Pcsk6, Proprotein convertase subtilisin/kexin type 6, Rattus norvegicus [Q63415]

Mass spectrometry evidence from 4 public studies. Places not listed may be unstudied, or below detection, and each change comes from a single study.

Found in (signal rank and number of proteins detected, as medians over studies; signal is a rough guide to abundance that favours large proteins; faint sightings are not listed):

- heart; no. 3000 of 6700 (1 study)
- INS-1E cells; no. 6800 of 10000 (1 study)

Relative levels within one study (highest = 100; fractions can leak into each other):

- fractions of INS-1E cells: nucleus 100, membranes 26, whole 18, cytoplasm 4

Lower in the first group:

- thapsigargin 200 nM (16 h) vs untreated, in rat INS-1E insulinoma cells: 2.2-fold (n=2)
- thapsigargin 200 nM (24 h) vs untreated, in rat INS-1E insulinoma cells: 2.2-fold (n=2)

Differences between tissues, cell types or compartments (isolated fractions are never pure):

- defect callus with scaffold vs contralateral bone, non-diabetic rats, 21 days, in femoral bone tissue of rats: 1.9-fold lower (n=4)
- defect callus with scaffold vs contralateral bone, diabetic rats, 21 days, in femoral bone tissue of rats: 1.4-fold lower (n=4)
- nucleus vs total lysate, in Rattus norvegicus INS-1E cells: 4.9-fold higher (n=3)